**Plasmodium falciparum PF3D7_0933900 – Pre-mRNA polyadenylation factor Fip1 domain-containing protein**

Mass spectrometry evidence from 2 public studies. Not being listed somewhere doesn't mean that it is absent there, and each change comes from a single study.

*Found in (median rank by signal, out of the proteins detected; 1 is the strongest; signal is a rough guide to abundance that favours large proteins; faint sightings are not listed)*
- gametocytes  #2900 of 4300 (1 study)
- cultured cells  #2900 of 4100 (1 study)

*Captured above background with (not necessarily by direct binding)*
- SPM3-BirA*-GFP pull-down vs parental control pull-down, in streptavidin pull-downs from Plasmodium falciparum 3D7-iGP stage III gametocytes grown in human erythrocytes: 2.5-fold (n=3)